Enoyl-CoA hydratase domain containing 2 (ECHDC2) in Sus scrofa [A0A287BB41]

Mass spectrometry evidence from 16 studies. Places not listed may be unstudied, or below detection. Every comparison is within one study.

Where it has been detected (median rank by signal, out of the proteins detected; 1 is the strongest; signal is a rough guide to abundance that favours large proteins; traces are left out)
- kidney  #320 of 3300 (1 study)
- liver  #470 of 3700 (2 studies, 340 to 600)
- jejunum  #780 of 3500 (1 study)
- duodenum  #890 of 3500 (1 study)
- heart left ventricle  #900 of 3500 (1 study)
- ileum  #1100 of 3300 (1 study)
- glomerulus  #770 of 1400 (1 study)
- stomach fundus  #1000 of 2400 (1 study)
- pancreas  #2100 of 6500 (2 studies, 1800 to 2500)
- fermented sausage (Sus scrofa with Lactococcus lactis)  #1200 of 1900 (1 study)
- distal colon  #1600 of 3200 (1 study)
- left ventricle  #2100 of 5000 (1 study)
- right ventricle  #2100 of 5000 (1 study)
- left atrium  #2200 of 5200 (1 study)
- longissimus dorsi muscle  #2300 of 5100 (1 study)
- cecum  #1900 of 3500 (1 study)
- stomach pylorus  #1900 of 3000 (1 study)
- right atrium  #2500 of 5200 (1 study)
- proximal colon  #2100 of 3500 (1 study)
- lung  #2900 of 4600 (1 study)
- lung  #3400 of 6100 (1 study)

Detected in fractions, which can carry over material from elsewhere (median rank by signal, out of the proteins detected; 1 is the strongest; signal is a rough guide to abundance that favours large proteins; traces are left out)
- kidney, cytosol  #230 of 1600 (1 study)
- liver, microsomes  #230 of 1600 (1 study)
- liver, microsomes  #460 of 1800 (1 study)

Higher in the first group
- cytosolic fraction of kidney from weaned piglets; antioxidant supplementation vs none, both on mycotoxin-contaminated diet: 1.8x (n=4)
- longissimus dorsi muscle of large-body Lijiang pigs; 6 months vs 0 months old, large-body Lijiang pigs: 2.4x (n=3)

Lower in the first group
- skeletal muscle (tibialis cranialis) of 3.5-month-old pigs; Duchenne muscular dystrophy model (DMD exon 52 deletion) vs wild type: 1.9x (n=3)